**Proteome of rat INS-1E insulinoma cells [1-248 of 2481]**

INS-1E is a clonal line from a rat insulinoma that keeps key features of pancreatic beta-cells, including insulin secretion in response to glucose. The cells were rested in a Krebs-Ringer HEPES buffer with low glucose, then kept at low glucose or raised to high glucose for up to an hour before whole-cell lysis. This list comes from the unenriched peptide fractions of that experiment, with all glucose conditions and time points pooled.

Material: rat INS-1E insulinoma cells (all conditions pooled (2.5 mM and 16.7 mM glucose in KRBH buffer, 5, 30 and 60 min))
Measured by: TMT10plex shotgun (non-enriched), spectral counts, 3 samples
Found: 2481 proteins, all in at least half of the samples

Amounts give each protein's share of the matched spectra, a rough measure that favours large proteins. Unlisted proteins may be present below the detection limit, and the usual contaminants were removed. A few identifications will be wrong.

| Rank | Symbol | Description | Share (%) |
| --- | --- | --- | --- |
| 1 | Acly | ATP-citrate synthase | 1 |
| 2 | Actb | Actin, cytoplasmic 1 | 0.93 |
| 3 | Tubb5 | Tubulin beta-5 chain | 0.91 |
| 4 | Hspa5 | Endoplasmic reticulum chaperone BiP | 0.88 |
| 5 | Hspa8 | Heat shock cognate 71 kDa protein | 0.61 |
| 6 | Hsp90ab1 | Heat shock protein HSP 90-beta | 0.57 |
| 7 | Dync1h1 | Cytoplasmic dynein 1 heavy chain 1 | 0.55 |
| 8 | Eef2 | Elongation factor 2 | 0.53 |
| 9 | Cltc | Clathrin heavy chain 1 | 0.46 |
| 10 | Atp5f1a | ATP synthase F(1) complex subunit alpha, mitochondrial | 0.43 |
| 11 | Tuba1a | Tubulin alpha-1A chain | 0.42 |
| 12 | Rrbp1 | Ribosome-binding protein 1 | 0.41 |
| 13 | Gapdh | Glyceraldehyde-3-phosphate dehydrogenase | 0.41 |
| 14 | Myh9 | Myosin-9 | 0.41 |
| 15 | Hsp90b1 | Endoplasmin | 0.4 |
| 16 | Sptan1 | Spectrin alpha chain, non-erythrocytic 1 | 0.4 |
| 17 | Iqgap1 | IQ motif containing GTPase activating protein 1 | 0.39 |
| 18 | A0ABK0LH17 | Pyruvate kinase | 0.39 |
| 19 | Map1b | Microtubule-associated protein 1B | 0.38 |
| 20 | Eno1 | Alpha-enolase | 0.37 |
| 21 | Atp5f1b | ATP synthase F(1) complex catalytic subunit beta, mitochondrial | 0.37 |
| 22 | Pdia3 | Protein disulfide-isomerase A3 | 0.36 |
| 23 | Ywhae | 14-3-3 protein epsilon | 0.34 |
| 24 | Fasn | Fatty acid synthase | 0.34 |
| 25 | Hspd1 | 60 kDa heat shock protein, mitochondrial | 0.31 |
| 26 | Mdh2 | Malate dehydrogenase, mitochondrial | 0.31 |
| 27 | Vcp | Transitional endoplasmic reticulum ATPase | 0.31 |
| 28 | Eef1a1 | Elongation factor 1-alpha 1 | 0.3 |
| 29 | Hspa4 | Heat shock 70 kDa protein 4 | 0.29 |
| 30 | Lrpprc | Leucine-rich PPR motif-containing protein, mitochondrial | 0.28 |
| 31 | Pdia4 | Protein disulfide-isomerase A4 | 0.28 |
| 32 | Uba1 | Ubiquitin-like modifier-activating enzyme 1 | 0.28 |
| 33 | Cand1 | Cullin-associated NEDD8-dissociated protein 1 | 0.27 |
| 34 | Ncl | Nucleolin | 0.27 |
| 35 | Aldoa | Fructose-bisphosphate aldolase A | 0.27 |
| 36 | Ddx5 | Probable ATP-dependent RNA helicase DDX5 | 0.26 |
| 37 | P4hb | Protein disulfide-isomerase | 0.26 |
| 38 | Tkt | Transketolase | 0.25 |
| 39 | Stip1 | Stress-induced-phosphoprotein 1 | 0.25 |
| 40 | Hspa9 | Stress-70 protein, mitochondrial | 0.25 |
| 41 | Pgk1 | Phosphoglycerate kinase 1 | 0.24 |
| 42 | Ppia | Peptidyl-prolyl cis-trans isomerase A | 0.24 |
| 43 | Hyou1 | Hypoxia up-regulated protein 1 | 0.23 |
| 44 | Rab1A | Ras-related protein Rab-1A | 0.23 |
| 45 | Aco2 | Aconitate hydratase, mitochondrial | 0.23 |
| 46 | Ywhaz | 14-3-3 protein zeta/delta | 0.23 |
| 47 | Tln1 | Talin 1 | 0.23 |
| 48 | Atp1a1 | Sodium/potassium-transporting ATPase subunit alpha-1 | 0.23 |
| 49 | Uggt1 | UDP-glucose:glycoprotein glucosyltransferase 1 | 0.22 |
| 50 | Cct7 | T-complex protein 1 subunit eta | 0.22 |
| 51 | Cct5 | T-complex protein 1 subunit epsilon | 0.22 |
| 52 | Cct8 | T-complex protein 1 subunit theta | 0.22 |
| 53 | Slc25a5 | ADP/ATP translocase 2 | 0.22 |
| 54 | Eif4a1 | RNA helicase | 0.22 |
| 55 | Anxa10 | Annexin A10 | 0.21 |
| 56 | Prph | Peripherin | 0.21 |
| 57 | Cct3 | T-complex protein 1 subunit gamma | 0.2 |
| 58 | Sptbn1 | Spectrin beta chain | 0.2 |
| 59 | Hsp90aa1 | Heat shock protein HSP 90-alpha | 0.2 |
| 60 | Actn4 | Alpha-actinin-4 | 0.2 |
| 61 | Tagln2 | Transgelin-2 | 0.2 |
| 62 | Gcn1 | Stalled ribosome sensor GCN1 | 0.19 |
| 63 | Rpl3 | Large ribosomal subunit protein uL3 | 0.19 |
| 64 | Npm1 | Nucleophosmin | 0.19 |
| 65 | Hadha | Trifunctional enzyme subunit alpha, mitochondrial | 0.19 |
| 66 | Hnrnpk | Heterogeneous nuclear ribonucleoprotein K | 0.19 |
| 67 | Atp2a2 | Sarcoplasmic/endoplasmic reticulum calcium ATPase 2 | 0.19 |
| 68 | Cct4 | T-complex protein 1 subunit delta | 0.18 |
| 69 | Vars1 | Valine--tRNA ligase | 0.18 |
| 70 | Yars1 | Tyrosine--tRNA ligase, cytoplasmic | 0.18 |
| 71 | Gdi2 | Rab GDP dissociation inhibitor beta | 0.18 |
| 72 | Hadh | Hydroxyacyl-coenzyme A dehydrogenase, mitochondrial | 0.18 |
| 73 | Eef1g | Elongation factor 1-gamma | 0.18 |
| 74 | Dpysl2 | Dihydropyrimidinase-related protein 2 | 0.17 |
| 75 | Macf1 | Microtubule-actin cross-linking factor 1 | 0.17 |
| 76 | Sytl4 | Synaptotagmin-like protein 4 | 0.17 |
| 77 | Vcl | Vinculin | 0.17 |
| 78 | Rpl4 | Large ribosomal subunit protein uL4 | 0.17 |
| 79 | Mdh1 | Malate dehydrogenase, cytoplasmic | 0.17 |
| 80 | Rps3 | Small ribosomal subunit protein uS3 | 0.17 |
| 81 | Prdx1 | Peroxiredoxin-1 | 0.17 |
| 82 | Cct6a | T-complex protein 1 subunit zeta | 0.17 |
| 83 | Rpl24 | Large ribosomal subunit protein eL24 | 0.16 |
| 84 | Hnrnpu | Heterogeneous nuclear ribonucleoprotein U | 0.16 |
| 85 | Cpe | Carboxypeptidase E | 0.16 |
| 86 | Scgn | Secretagogin | 0.16 |
| 87 | Ckap5 | Cytoskeleton-associated protein 5 | 0.16 |
| 88 | Cs | Citrate synthase, mitochondrial | 0.16 |
| 89 | Rpn1 | Dolichyl-diphosphooligosaccharide--protein glycosyltransferase subunit 1 | 0.16 |
| 90 | Cct2 | T-complex protein 1 subunit beta | 0.16 |
| 91 | Kpnb1 | Importin subunit beta-1 | 0.15 |
| 92 | Eprs1 | Bifunctional glutamate/proline--tRNA ligase | 0.15 |
| 93 | Npepps | Aminopeptidase | 0.15 |
| 94 | Tfrc | Transferrin receptor protein 1 | 0.15 |
| 95 | Ahcy | Adenosylhomocysteinase | 0.15 |
| 96 | Hnrnpm | Heterogeneous nuclear ribonucleoprotein M | 0.15 |
| 97 | Erp29 | Endoplasmic reticulum resident protein 29 | 0.15 |
| 98 | Pdia6 | Protein disulfide-isomerase A6 | 0.15 |
| 99 | Gdi1 | Rab GDP dissociation inhibitor alpha | 0.15 |
| 100 | Rplp0 | Large ribosomal subunit protein uL10 | 0.14 |
| 101 | Cfl1 | Cofilin-1 | 0.14 |
| 102 | Glud1 | Glutamate dehydrogenase 1, mitochondrial | 0.14 |
| 103 | Ddx1 | ATP-dependent RNA helicase DDX1 | 0.14 |
| 104 | Dars1 | Aspartate--tRNA ligase, cytoplasmic | 0.14 |
| 105 | rCG_30479 | Large ribosomal subunit protein uL30 | 0.14 |
| 106 | Trim28 | Transcription intermediary factor 1-beta | 0.14 |
| 107 | Akr1a1 | Aldo-keto reductase family 1 member A1 | 0.14 |
| 108 | Khsrp | Far upstream element-binding protein 2 | 0.14 |
| 109 | Canx | Calnexin | 0.14 |
| 110 | Calr | Calreticulin | 0.14 |
| 111 | Prkar1a | cAMP-dependent protein kinase type I-alpha regulatory subunit | 0.14 |
| 112 | Tpr | Nucleoprotein TPR | 0.14 |
| 113 | Hsph1 | Heat shock protein 105 kDa | 0.14 |
| 114 | Got2 | Aspartate aminotransferase, mitochondrial | 0.14 |
| 115 | Gpi | Glucose-6-phosphate isomerase | 0.14 |
| 116 | Rangap1 | Ran GTPase-activating protein 1 | 0.14 |
| 117 | Snd1 | Staphylococcal nuclease domain-containing protein 1 | 0.14 |
| 118 | Tubb4b | Tubulin beta-4B chain | 0.14 |
| 119 | Dctn2 | Dynactin subunit 2 | 0.14 |
| 120 | Gars1 | Glycine--tRNA ligase | 0.14 |
| 121 | Sfpq | Splicing factor proline and glutamine rich | 0.13 |
| 122 | Snrnp200 | U5 small nuclear ribonucleoprotein 200 kDa helicase | 0.13 |
| 123 | Myo1b | Unconventional myosin-Ib | 0.13 |
| 124 | Eif4g1 | Eukaryotic translation initiation factor 4 gamma 1 | 0.13 |
| 125 | Rpl7a | Large ribosomal subunit protein eL8 | 0.13 |
| 126 | Copa | Coatomer subunit alpha | 0.13 |
| 127 | Uchl1 | Ubiquitin carboxyl-terminal hydrolase isozyme L1 | 0.13 |
| 128 | Hspe1 | 10 kDa heat shock protein, mitochondrial | 0.13 |
| 129 | Ap2b1 | AP-2 complex subunit beta | 0.13 |
| 130 | St13 | Hsc70-interacting protein | 0.13 |
| 131 | Pgam1 | Phosphoglycerate mutase 1 | 0.13 |
| 132 | Ddx3x | RNA helicase | 0.13 |
| 133 | Vdac1 | Non-selective voltage-gated ion channel VDAC1 | 0.13 |
| 134 | Kif5b | Kinesin-1 heavy chain | 0.13 |
| 135 | Lmna | Prelamin-A/C | 0.13 |
| 136 | Arcn1 | Coatomer subunit delta | 0.13 |
| 137 | Tcp1 | T-complex protein 1 subunit alpha | 0.13 |
| 138 | Phb1 | Prohibitin 1 | 0.12 |
| 139 | Rps4x | Small ribosomal subunit protein eS4 | 0.12 |
| 140 | Atp6v1a | V-type proton ATPase catalytic subunit A | 0.12 |
| 141 | rCG_46767 | RCG46767, isoform CRA_b | 0.12 |
| 142 | Rpl23a | Large ribosomal subunit protein uL23 | 0.12 |
| 143 | Rps3a | Small ribosomal subunit protein eS1 | 0.12 |
| 144 | Ina | Alpha-internexin | 0.12 |
| 145 | H1f2 | H1.2 linker histone, cluster member | 0.12 |
| 146 | Fh | Fumarate hydratase, mitochondrial | 0.12 |
| 147 | Maob | Amine oxidase [flavin-containing] B | 0.12 |
| 148 | Immt | MICOS complex subunit Mic60 | 0.12 |
| 149 | Rps10 | Small ribosomal subunit protein eS10 | 0.12 |
| 150 | Mybbp1a | Myb-binding protein 1A | 0.12 |
| 151 | Copb1 | Coatomer subunit beta | 0.12 |
| 152 | Dpp3 | Dipeptidyl peptidase 3 | 0.12 |
| 153 | Uso1 | General vesicular transport factor p115 | 0.12 |
| 154 | Cap1 | Adenylyl cyclase-associated protein 1 | 0.12 |
| 155 | Rab7a | Ras-related protein Rab-7a | 0.12 |
| 156 | Nsf | Vesicle-fusing ATPase | 0.12 |
| 157 | Eif3a | Eukaryotic translation initiation factor 3 subunit A | 0.12 |
| 158 | Psmd11 | 26S proteasome non-ATPase regulatory subunit 11 | 0.12 |
| 159 | Phb2 | Prohibitin-2 | 0.12 |
| 160 | Parp1 | Poly [ADP-ribose] polymerase 1 | 0.11 |
| 161 | Hdlbp | Vigilin | 0.11 |
| 162 | Stxbp1 | Syntaxin-binding protein 1 | 0.11 |
| 163 | Pa2g4 | Proliferation-associated protein 2G4 | 0.11 |
| 164 | Nnt | proton-translocating NAD(P)(+) transhydrogenase | 0.11 |
| 165 | Pabpc1 | Polyadenylate-binding protein 1 | 0.11 |
| 166 | Hnrnpa2b1 | Heterogeneous nuclear ribonucleoproteins A2/B1 | 0.11 |
| 167 | Psap | Prosaposin | 0.11 |
| 168 | Gsto1 | Glutathione S-transferase omega-1 | 0.11 |
| 169 | Pfn1 | Profilin-1 | 0.11 |
| 170 | Rpl23 | Large ribosomal subunit protein uL14 | 0.11 |
| 171 | Psmd3 | 26S proteasome non-ATPase regulatory subunit 3 | 0.11 |
| 172 | Pls3 | Plastin-3 | 0.11 |
| 173 | Fam120a | Family with sequence similarity 120 member A | 0.11 |
| 174 | Fn1 | Fibronectin | 0.11 |
| 175 | Hnrnpul2 | Heterogeneous nuclear ribonucleoprotein U-like protein 2 | 0.11 |
| 176 | Gpd2 | Glycerol-3-phosphate dehydrogenase, mitochondrial | 0.11 |
| 177 | Psmd1 | 26S proteasome non-ATPase regulatory subunit 1 | 0.11 |
| 178 | Rps2 | Small ribosomal subunit protein uS5 | 0.11 |
| 179 | Tpp2 | Tripeptidyl-peptidase 2 | 0.11 |
| 180 | Dnm1l | Dynamin-1-like protein | 0.11 |
| 181 | Map4 | Microtubule-associated protein 4 | 0.11 |
| 182 | Ak2 | Adenylate kinase 2, mitochondrial | 0.11 |
| 183 | Tpm4 | Tropomyosin alpha-4 chain | 0.11 |
| 184 | Dctn1 | Dynactin subunit 1 | 0.11 |
| 185 | Ube2n | Ubiquitin-conjugating enzyme E2 N | 0.11 |
| 186 | Nme2 | Nucleoside diphosphate kinase B | 0.11 |
| 187 | Pcna | Proliferating cell nuclear antigen | 0.11 |
| 188 | Ap2a1 | AP-2 complex subunit alpha | 0.11 |
| 189 | Ctsd | Cathepsin D | 0.11 |
| 190 | Wars1 | Tryptophan--tRNA ligase, cytoplasmic | 0.11 |
| 191 | Rps19 | Small ribosomal subunit protein eS19 | 0.11 |
| 192 | Rad23b | UV excision repair protein RAD23 homolog B | 0.11 |
| 193 | Rtcb | RNA-splicing ligase RtcB homolog | 0.11 |
| 194 | Wdr1 | WD repeat-containing protein 1 | 0.11 |
| 195 | Psmd2 | 26S proteasome non-ATPase regulatory subunit 2 | 0.11 |
| 196 | Trap1 | Heat shock protein 75 kDa, mitochondrial | 0.11 |
| 197 | Psmc2 | 26S proteasome regulatory subunit 7 | 0.11 |
| 198 | Psmc3 | 26S proteasome regulatory subunit 6A | 0.11 |
| 199 | Sod1 | Superoxide dismutase [Cu-Zn] | 0.1 |
| 200 | Arf1 | ADP-ribosylation factor 1 | 0.1 |
| 201 | Shmt2 | Serine hydroxymethyltransferase | 0.1 |
| 202 | Mcm4 | DNA replication licensing factor MCM4 | 0.1 |
| 203 | Lrrc59 | Leucine-rich repeat-containing protein 59 | 0.1 |
| 204 | Atp5f1c | ATP synthase F(1) complex subunit gamma, mitochondrial | 0.1 |
| 205 | Ide | Insulin-degrading enzyme | 0.1 |
| 206 | Rps8 | Small ribosomal subunit protein eS8 | 0.1 |
| 207 | Pfkfb2 | 6-phosphofructo-2-kinase/fructose-2,6-bisphosphatase 2 | 0.1 |
| 208 | Nono | Non-POU domain-containing octamer-binding protein | 0.1 |
| 209 | Rab2a | Ras-related protein Rab-2A | 0.1 |
| 210 | Nans_predicted | N-acetylneuraminic acid synthase (Sialic acid synthase) (Predicted), isoform CRA_b | 0.1 |
| 211 | Atp6v1c1 | V-type proton ATPase subunit C 1 | 0.1 |
| 212 | Eef1d | Elongation factor 1-delta | 0.1 |
| 213 | Ddx17 | RNA helicase | 0.1 |
| 214 | Ndufs1 | NADH-ubiquinone oxidoreductase 75 kDa subunit, mitochondrial | 0.1 |
| 215 | Slc25a3 | Solute carrier family 25 member 3 | 0.1 |
| 216 | Ywhab | 14-3-3 protein beta/alpha | 0.1 |
| 217 | Lars1 | Leucine--tRNA ligase, cytoplasmic | 0.1 |
| 218 | Ppm1g | Protein phosphatase 1G | 0.1 |
| 219 | Tmpo | Lamina-associated polypeptide 2, isoform beta | 0.1 |
| 220 | Pgm1 | Phosphoglucomutase-1 | 0.099 |
| 221 | Arhgdia | Rho GDP-dissociation inhibitor 1 | 0.099 |
| 222 | Xpnpep1 | Xaa-Pro aminopeptidase 1 | 0.098 |
| 223 | Lonp1 | Lon protease homolog, mitochondrial | 0.098 |
| 224 | Shmt1 | Serine hydroxymethyltransferase | 0.098 |
| 225 | Lta4h | Leukotriene A-4 hydrolase | 0.098 |
| 226 | Hip1r | Huntingtin-interacting protein 1-related protein | 0.097 |
| 227 | Rpsa | Small ribosomal subunit protein uS2 | 0.097 |
| 228 | Park7 | Parkinson disease protein 7 homolog | 0.097 |
| 229 | Tufm | Elongation factor Tu, mitochondrial | 0.097 |
| 230 | Cse1l | Exportin-2 | 0.096 |
| 231 | Aldh18a1 | Delta-1-pyrroline-5-carboxylate synthase | 0.096 |
| 232 | Erp44 | Endoplasmic reticulum resident protein 44 | 0.096 |
| 233 | Eif5a | Eukaryotic translation initiation factor 5A-1 | 0.096 |
| 234 | Plec | Plectin | 0.096 |
| 235 | Tpi1 | Triosephosphate isomerase | 0.096 |
| 236 | Ddx46 | Probable ATP-dependent RNA helicase DDX46 | 0.096 |
| 237 | Copb2 | Coatomer subunit beta' | 0.096 |
| 238 | Stmn1 | Stathmin | 0.096 |
| 239 | Psmc1 | 26S proteasome regulatory subunit 4 | 0.096 |
| 240 | Rpl5 | Large ribosomal subunit protein uL18 | 0.096 |
| 241 | Rpl13a | Large ribosomal subunit protein uL13 | 0.095 |
| 242 | Idh2 | Isocitrate dehydrogenase [NADP], mitochondrial | 0.095 |
| 243 | Psme1 | Proteasome activator complex subunit 1 | 0.095 |
| 244 | Hadhb | Trifunctional enzyme subunit beta, mitochondrial | 0.095 |
| 245 | Sphkap | A-kinase anchor protein SPHKAP | 0.095 |
| 246 | Eif3c | Eukaryotic translation initiation factor 3 subunit C | 0.094 |
| 247 | Pcbp2 | Poly(rC) binding protein 2 | 0.094 |
| 248 | Rps11 | Small ribosomal subunit protein uS17 | 0.094 |

Many of the top proteins belong to the endoplasmic reticulum folding machinery (BiP, endoplasmin, several protein disulfide-isomerases, HYOU1, UGGT1), which fits a cell built for heavy secretion. ATP-citrate lyase and fatty acid synthase also rank high, alongside glycolytic enzymes and mitochondrial ATP synthase, reflecting the strong glucose metabolism of beta-cells. Because ranking is by spectral counts, very large proteins such as the dynein heavy chain and clathrin heavy chain tend to rank higher than their molar abundance would suggest.